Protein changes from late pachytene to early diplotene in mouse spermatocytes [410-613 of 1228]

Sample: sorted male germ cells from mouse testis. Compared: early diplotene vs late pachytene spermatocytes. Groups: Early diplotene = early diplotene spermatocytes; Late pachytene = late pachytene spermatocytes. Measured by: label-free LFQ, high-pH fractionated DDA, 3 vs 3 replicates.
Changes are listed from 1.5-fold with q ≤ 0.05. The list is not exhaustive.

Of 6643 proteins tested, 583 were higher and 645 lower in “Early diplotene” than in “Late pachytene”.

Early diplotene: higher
- Smurf2 – E3 ubiquitin-protein ligase SMURF2 | 2.6-fold, q=0.04
- Smc1a – Structural maintenance of chromosomes protein 1A | 2.6-fold, q=0.03
- Gpat4 – Glycerol-3-phosphate acyltransferase 4 | 2.6-fold, q=0.007
- Rsph6a – Radial spoke head protein 6 homolog A | 2.6-fold, q=0.003
- Zbtb33 – Transcriptional regulator Kaiso | 2.6-fold, q=0.02
- Rock2 – Rho-associated protein kinase 2 | 2.6-fold, q=0.0003
- Lpcat4 – Lysophospholipid acyltransferase LPCAT4 | 2.6-fold, q=0.001
- Prss42 – Serine protease 42 | 2.6-fold, q=0.01
- Ment – Protein MENT | 2.6-fold, q=0.02
- Arl6ip6 – ADP-ribosylation factor-like protein 6-interacting protein 6 | 2.5-fold, q=0.003
- Wbp2 – WW domain-binding protein 2 | 2.5-fold, q=0.0002
- Kyat3 – Kynurenine--oxoglutarate transaminase 3 | 2.5-fold, q=0.01
- Ccnb1 – G2/mitotic-specific cyclin-B1 | 2.5-fold, q=0.01
- C2cd3 – C2 domain-containing protein 3 | 2.5-fold, q=0.001
- Tram1 – Translocating chain-associated membrane protein 1 | 2.5-fold, q=0.02
- Pde10a – cAMP and cAMP-inhibited cGMP 3',5'-cyclic phosphodiesterase 10A | 2.5-fold, q=0.0002
- Q9CRW3 – UPF0538 protein C2orf76 homolog | 2.5-fold, q=0.002
- Specc1l – Cytospin-A | 2.5-fold, q=0.002
- Dnaaf3 – Dynein axonemal assembly factor 3 | 2.5-fold, q=0.005
- Smad1 – Mothers against decapentaplegic homolog 1 | 2.5-fold, q=0.01
- Naalad2 – N-acetylated-alpha-linked acidic dipeptidase 2 | 2.5-fold, q=0.01
- Fbxo4 – F-box only protein 4 | 2.5-fold, q=0.001
- Srebf2 – Sterol regulatory element-binding protein 2 | 2.5-fold, q=0.004
- Efhb – EF-hand domain-containing family member B | 2.4-fold, q=0.02
- Il4i1 – L-amino-acid oxidase | 2.4-fold, q=0.002
- Nck2 – Cytoplasmic protein NCK2 | 2.4-fold, q=0.002
- Clcn5 – H(+)/Cl(-) exchange transporter 5 | 2.4-fold, q=0.005
- Rimbp3 – RIMS-binding protein 3 | 2.4-fold, q=0.0006
- Bola2 – BolA-like protein 2 | 2.4-fold, q=0.0007
- Cpt1b – Carnitine O-palmitoyltransferase 1, muscle isoform | 2.4-fold, q=0.003
- Cfap44 – Cilia- and flagella-associated protein 44 | 2.4-fold, q=0.01
- Hoatz – Cilia- and flagella-associated protein HOATZ | 2.4-fold, q=0.002
- Mrps25 – Small ribosomal subunit protein mS25 | 2.4-fold, q=0.0003
- Aldh1b1 – Aldehyde dehydrogenase X, mitochondrial | 2.4-fold, q=0.007
- Slc25a40 – Mitochondrial glutathione transporter SLC25A40 | 2.4-fold, q=0.04
- Efhd1 – EF-hand domain-containing protein D1 | 2.4-fold, q=0.0002
- Eno4 – Enolase 4 | 2.4-fold, q=0.003
- Pfkm – ATP-dependent 6-phosphofructokinase, muscle type | 2.4-fold, q=0.0001
- Capn11 – Calpain-11 | 2.4-fold, q=7e-05
- Kiaa1210 – Acrosomal protein KIAA1210 | 2.4-fold, q=0.004
- Iqank1 – IQ motif and ankyrin repeat domain-containing protein 1 | 2.4-fold, q=0.02
- Pih1d2 – PIH1 domain-containing protein 2 | 2.4-fold, q=0.001
- Inpp1 – Inositol polyphosphate 1-phosphatase | 2.4-fold, q=0.0009
- Hspa1l – Heat shock 70 kDa protein 1-like | 2.4-fold, q=0.001
- Elapor1 – Endosome/lysosome-associated apoptosis and autophagy regulator 1 | 2.4-fold, q=0.01
- Rbmx – RNA-binding motif protein, X chromosome | 2.4-fold, q=0.03
- Axdnd1 – Axonemal dynein light chain domain-containing protein 1 | 2.4-fold, q=0.0002
- Uqcrh – Cytochrome b-c1 complex subunit 6, mitochondrial | 2.3-fold, q=0.001
- Polr2l – DNA-directed RNA polymerases I, II, and III subunit RPABC5 | 2.3-fold, q=0.007
- Mtnd4 – NADH-ubiquinone oxidoreductase chain 4 | 2.3-fold, q=0.01
- Ccs – Copper chaperone for superoxide dismutase | 2.3-fold, q=0.003
- Hist2h2aa1/H2ac20 – Histone H2A type 2-A | 2.3-fold, q=0.01
- Donson – Protein downstream neighbor of Son | 2.3-fold, q=0.0004
- Ccdc30 – Coiled-coil domain-containing protein 30 | 2.3-fold, q=0.006
- Rusc2 – AP-4 complex accessory subunit RUSC2 | 2.3-fold, q=0.02
- Nsd3 – Histone-lysine N-methyltransferase NSD3 | 2.3-fold, q=0.01
- Echdc1 – Ethylmalonyl-CoA decarboxylase | 2.3-fold, q=0.01
- Mx1 – Interferon-induced GTP-binding protein Mx1 | 2.3-fold, q=0.03
- Srsf10 – Serine/arginine-rich splicing factor 10 | 2.3-fold, q=0.0003
- Rsph9 – Radial spoke head protein 9 homolog | 2.3-fold, q=0.005
- Fmn1 – Formin-1 | 2.3-fold, q=0.002
- Gstt3 – Glutathione S-transferase theta-3 | 2.3-fold, q=0.004
- Bad – Bcl2-associated agonist of cell death | 2.3-fold, q=0.009
- Rap2b – Ras-related protein Rap-2b | 2.3-fold, q=0.009
- Impa2 – Inositol monophosphatase 2 | 2.3-fold, q=0.02
- Prkag2 – 5'-AMP-activated protein kinase subunit gamma-2 | 2.3-fold, q=0.0003
- Clptm1l – Lipid scramblase CLPTM1L | 2.3-fold, q=0.0002
- Ptrh1 – Probable peptidyl-tRNA hydrolase | 2.3-fold, q=0.01
- Zfx – Zinc finger X-chromosomal protein | 2.3-fold, q=0.02
- Fau – Ubiquitin-like FUBI-ribosomal protein eS30 fusion protein | 2.3-fold, q=0.02
- Anapc10 – Anaphase-promoting complex subunit 10 | 2.3-fold, q=0.002
- E2f8 – Transcription factor E2F8 | 2.2-fold, q=0.02
- Memo1 – Protein MEMO1 | 2.2-fold, q=0.0002
- Dap – Death-associated protein 1 | 2.2-fold, q=0.03
- Tmem97 – Sigma intracellular receptor 2 | 2.2-fold, q=0.0002
- Gpx4 – Phospholipid hydroperoxide glutathione peroxidase GPX4 | 2.2-fold, q=0.0001
- Cfap97 – Cilia- and flagella-associated protein 97 | 2.2-fold, q=0.0007
- Efcab5 – EF-hand calcium-binding domain-containing protein 5 | 2.2-fold, q=8e-05
- Cdk19 – Cyclin-dependent kinase 19 | 2.2-fold, q=0.03
- Aldh2 – Aldehyde dehydrogenase, mitochondrial | 2.2-fold, q=0.001
- Gpd1 – Glycerol-3-phosphate dehydrogenase [NAD(+)], cytoplasmic | 2.2-fold, q=0.03
- Ppp3ca – Protein phosphatase 3 catalytic subunit alpha | 2.2-fold, q=0.0009
- Tln2 – Talin-2 | 2.2-fold, q=0.04
- Incenp – Inner centromere protein | 2.2-fold, q=0.0009
- Zfp3 – Zinc finger protein 3 | 2.2-fold, q=0.01
- Cox6a1 – Cytochrome c oxidase subunit 6A1, mitochondrial | 2.2-fold, q=0.009
- Spata20 – Spermatogenesis-associated protein 20 | 2.2-fold, q=0.02
- Bag2 – BAG family molecular chaperone regulator 2 | 2.2-fold, q=0.05
- Acyp1 – Acylphosphatase-1 | 2.2-fold, q=7e-05
- Bspry – B box and SPRY domain-containing protein | 2.1-fold, q=0.04
- Slc22a21/Slc22a5 – Solute carrier family 22 member 21 | 2.1-fold, q=0.005
- Pgam2 – Phosphoglycerate mutase 2 | 2.1-fold, q=0.0009
- Boll – Protein boule-like | 2.1-fold, q=7e-05
- Slc29a1 – Equilibrative nucleoside transporter 1 | 2.1-fold, q=0.009
- Sppl2b – Signal peptide peptidase-like 2B | 2.1-fold, q=0.003
- Dpy19l2 – Probable C-mannosyltransferase DPY19L2 | 2.1-fold, q=0.0002
- Tubb3 – Tubulin beta-3 chain | 2.1-fold, q=0.004
- Slc2a3 – Solute carrier family 2, facilitated glucose transporter member 3 | 2.1-fold, q=0.0003
- Slc26a8 – Testis anion transporter 1 | 2.1-fold, q=0.005
- Arl3 – ADP-ribosylation factor-like protein 3 | 2.1-fold, q=0.0001
- Dhx58 – ATP-dependent RNA helicase DHX58 | 2.1-fold, q=0.0007
- Rnf213 – E3 ubiquitin-protein ligase RNF213 | 2.1-fold, q=0.03

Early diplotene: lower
- Snap47 – Synaptosomal-associated protein 47 | 2.5-fold, q=0.02
- Mea1 – Male-enhanced antigen 1 | 2.5-fold, q=0.02
- Rab34 – Ras-related protein Rab-34 | 2.5-fold, q=0.005
- Ogfod3 – 2-oxoglutarate and iron-dependent oxygenase domain-containing protein 3 | 2.5-fold, q=0.003
- Cntln – Centlein | 2.5-fold, q=0.02
- Ccdc117 – Coiled-coil domain-containing protein 117 | 2.5-fold, q=0.0001
- Nsun6 – tRNA (cytosine(72)-C(5))-methyltransferase NSUN6 | 2.5-fold, q=0.005
- Ezh2 – Histone-lysine N-methyltransferase EZH2 | 2.5-fold, q=0.005
- Kat6a – Histone acetyltransferase KAT6A | 2.4-fold, q=0.01
- Tex101 – Testis-expressed protein 101 | 2.4-fold, q=7e-05
- Cstb – Cystatin-B | 2.4-fold, q=0.006
- Rnaset2b/Rnaset2a – Ribonuclease T2-B | 2.4-fold, q=0.0008
- Slx9 – Ribosome biogenesis protein SLX9 homolog | 2.4-fold, q=0.009
- Rbfox2/Rbfox1 – RNA binding protein fox-1 homolog 2 | 2.4-fold, q=0.002
- Q24JP4 – Uncharacterized protein C5orf47 homolog | 2.4-fold, q=0.004
- Eaf1 – ELL-associated factor 1 | 2.4-fold, q=0.02
- Jpt2 – Jupiter microtubule associated homolog 2 | 2.4-fold, q=0.0002
- Gnai2 – Guanine nucleotide-binding protein G(i) subunit alpha-2 | 2.4-fold, q=0.007
- Zyx – Zyxin | 2.4-fold, q=0.002
- Fbxo15 – F-box only protein 15 | 2.4-fold, q=0.002
- Eef2kmt – Protein-lysine N-methyltransferase EEF2KMT | 2.4-fold, q=0.004
- Pacs2 – Phosphofurin acidic cluster sorting protein 2 | 2.4-fold, q=0.005
- Cebpz – CCAAT/enhancer-binding protein zeta | 2.4-fold, q=0.01
- Cblb – E3 ubiquitin-protein ligase CBL-B | 2.4-fold, q=0.002
- Rfx5 – DNA-binding protein Rfx5 | 2.4-fold, q=0.007
- Mif – Macrophage migration inhibitory factor | 2.3-fold, q=0.003
- Smoc1 – SPARC-related modular calcium-binding protein 1 | 2.3-fold, q=0.002
- Commd5 – COMM domain-containing protein 5 | 2.3-fold, q=0.008
- Hells – Lymphocyte-specific helicase | 2.3-fold, q=0.001
- Frzb – Secreted frizzled-related protein 3 | 2.3-fold, q=0.004
- Mak16 – Protein MAK16 homolog | 2.3-fold, q=0.02
- Pafah1b2 – Platelet-activating factor acetylhydrolase IB subunit alpha2 | 2.3-fold, q=0.002
- Wdr81 – WD repeat-containing protein 81 | 2.3-fold, q=0.03
- Tsr1 – Pre-rRNA-processing protein TSR1 homolog | 2.3-fold, q=0.005
- Flnb – Filamin-B | 2.3-fold, q=0.001
- Dnai1 – Dynein axonemal intermediate chain 1 | 2.3-fold, q=0.001
- Clns1a – Methylosome subunit pICln | 2.3-fold, q=0.002
- Mdk – Midkine | 2.3-fold, q=0.002
- Znf536 – Zinc finger protein 536 | 2.3-fold, q=0.004
- Rpf2 – Ribosome production factor 2 homolog | 2.2-fold, q=0.0008
- Shcbp1 – SHC SH2 domain-binding protein 1 | 2.2-fold, q=0.002
- Sfr1 – Swi5-dependent recombination DNA repair protein 1 homolog | 2.2-fold, q=0.0002
- Ankzf1 – tRNA endonuclease ANKZF1 | 2.2-fold, q=0.005
- Rrp7a – Ribosomal RNA-processing protein 7 homolog A | 2.2-fold, q=0.0008
- Zmiz2 – Zinc finger MIZ domain-containing protein 2 | 2.2-fold, q=0.01
- Spa17 – Sperm surface protein Sp17 | 2.2-fold, q=0.004
- Coa6 – Cytochrome c oxidase assembly factor 6 homolog | 2.2-fold, q=0.001
- Gmeb1 – Glucocorticoid modulatory element-binding protein 1 | 2.2-fold, q=0.02
- Jcad – Junctional cadherin 5-associated protein | 2.2-fold, q=0.0006
- Tsc2 – Tuberin | 2.2-fold, q=0.006
- Ppt1 – Palmitoyl-protein thioesterase 1 | 2.2-fold, q=0.007
- Ddx3x – ATP-dependent RNA helicase DDX3X | 2.2-fold, q=0.02
- Add1 – Alpha-adducin | 2.2-fold, q=0.001
- Zmym5 – Zinc finger MYM-type protein 5 | 2.2-fold, q=0.02
- Spindoc – Spindlin interactor and repressor of chromatin-binding protein | 2.2-fold, q=0.004
- Dcaf13 – DDB1- and CUL4-associated factor 13 | 2.2-fold, q=0.002
- Cdc42bpb – Serine/threonine-protein kinase MRCK beta | 2.2-fold, q=0.007
- Hsph1 – Heat shock protein 105 kDa | 2.2-fold, q=0.0009
- Vps45 – Vacuolar protein sorting-associated protein 45 | 2.2-fold, q=0.02
- Rplp1 – Large ribosomal subunit protein P1 | 2.2-fold, q=0.0007
- Pdxp – Chronophin | 2.2-fold, q=0.01
- Lgmn – Legumain | 2.2-fold, q=0.05
- Atp5me – ATP synthase F(0) complex subunit e, mitochondrial | 2.2-fold, q=0.03
- Commd8 – COMM domain-containing protein 8 | 2.1-fold, q=0.03
- Tesmin – Tesmin | 2.1-fold, q=0.0006
- Cst3 – Cystatin-C | 2.1-fold, q=0.03
- Map7d1 – MAP7 domain-containing protein 1 | 2.1-fold, q=0.01
- Lrrc42 – Leucine-rich repeat-containing protein 42 | 2.1-fold, q=0.0008
- Ppt2 – Lysosomal thioesterase PPT2 | 2.1-fold, q=0.007
- Znfx1 – NFX1-type zinc finger-containing protein 1 | 2.1-fold, q=0.03
- Snx30 – Sorting nexin-30 | 2.1-fold, q=0.04
- Sms – Spermine synthase | 2.1-fold, q=0.002
- Krit1 – Krev interaction trapped protein 1 | 2.1-fold, q=0.006
- Adat2 – tRNA-specific adenosine deaminase 2 | 2.1-fold, q=0.02
- Tbl3 – Transducin beta-like protein 3 | 2.1-fold, q=0.0009
- Nol12 – Nucleolar protein 12 | 2.1-fold, q=0.005
- Ebna1bp2 – Probable rRNA-processing protein EBP2 | 2.1-fold, q=0.005
- Rbm3 – RNA-binding protein 3 | 2.1-fold, q=0.006
- Nde1 – Nuclear distribution protein nudE homolog 1 | 2.1-fold, q=0.005
- Vma12 – Vacuolar ATPase assembly protein VMA12 | 2.1-fold, q=0.005
- Tipin – TIMELESS-interacting protein | 2.1-fold, q=0.01
- Mlst8 – Target of rapamycin complex subunit LST8 | 2.1-fold, q=0.008
- Sec14l1 – SEC14-like protein 1 | 2.1-fold, q=0.05
- Parp12 – Protein mono-ADP-ribosyltransferase PARP12 | 2.1-fold, q=0.005
- Kiz – Centrosomal protein kizuna | 2.1-fold, q=0.01
- Lyst – Lysosomal-trafficking regulator | 2.1-fold, q=0.01
- Ace – Angiotensin-converting enzyme | 2.1-fold, q=0.01
- Clic1 – Chloride intracellular channel protein 1 | 2.1-fold, q=0.003
- Peli1 – E3 ubiquitin-protein ligase pellino homolog 1 | 2.1-fold, q=0.004
- Dennd6a – Protein DENND6A | 2.1-fold, q=0.009
- Pnpo – Pyridoxine-5'-phosphate oxidase | 2.1-fold, q=0.02
- Med9 – Mediator of RNA polymerase II transcription subunit 9 | 2.1-fold, q=0.002
- Syce3 – Synaptonemal complex central element protein 3 | 2.1-fold, q=0.0003
- Phf7 – E3 ubiquitin-protein ligase PHF7 | 2.1-fold, q=0.006
- Kansl2 – KAT8 regulatory NSL complex subunit 2 | 2-fold, q=0.004
- Eif1 – Eukaryotic translation initiation factor 1 | 2-fold, q=0.001
- Rad54l – DNA repair and recombination protein RAD54-like | 2-fold, q=0.02
- Mapk14 – Mitogen-activated protein kinase 14 | 2-fold, q=0.03
- Tchp – Trichoplein keratin filament-binding protein | 2-fold, q=0.006
- Znf516 – Zinc finger protein 516 | 2-fold, q=0.007
- Recql4 – ATP-dependent DNA helicase Q4 | 2-fold, q=0.01
- Mov10l1 – RNA helicase Mov10l1 | 2-fold, q=7e-05